# translocon-associated protein subunit gamma (Ssr3) in Cavia porcellus

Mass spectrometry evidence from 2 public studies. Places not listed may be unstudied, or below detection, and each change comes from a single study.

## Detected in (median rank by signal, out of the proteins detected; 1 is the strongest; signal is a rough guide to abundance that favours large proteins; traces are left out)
  choroid	#3200 of 6700 (1 study)
  sclera	#3200 of 6100 (1 study)

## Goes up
  aortic constriction plus isoproterenol heart failure vs sham control, in left ventricle free wall of guinea pig hearts: 1.3× (n=4)

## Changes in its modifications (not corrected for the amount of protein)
  S105 phosphorylation (XP_003476357.1): aortic constriction plus isoproterenol heart failure vs sham control, in left ventricle free wall of guinea pig hearts: 2.9× higher (n=4)
  S105 phosphorylation (XP_003476357.1): SB p38 inhibitor treatment vs no inhibitor, both in aortic constriction plus isoproterenol heart failure, in left ventricle free wall of guinea pig hearts: 2.8× lower (n=4)